**SusC-like TonB-dependent receptor (Fjoh_4814), Flavobacterium johnsoniae**

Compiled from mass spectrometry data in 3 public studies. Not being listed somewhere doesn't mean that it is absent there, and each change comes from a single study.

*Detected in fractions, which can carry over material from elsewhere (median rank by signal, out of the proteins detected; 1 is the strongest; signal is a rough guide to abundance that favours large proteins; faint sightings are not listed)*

cultured cells, outer membrane — no. 12 of 1800 (1 study)
cultured cells, membranes — no. 48 of 1700 (2 studies, 10 to 87)
cultured cells, soluble fraction — no. 64 of 2400 (1 study)
cultured cells, culture medium — no. 68 of 1200 (1 study)

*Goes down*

BamA depletion (aTC removed 6 h) vs BamA induced (with aTC), in membranes of Flavobacterium johnsoniae UW101 bamA depletion strain grown in CYE medium: 4.2x (n=3)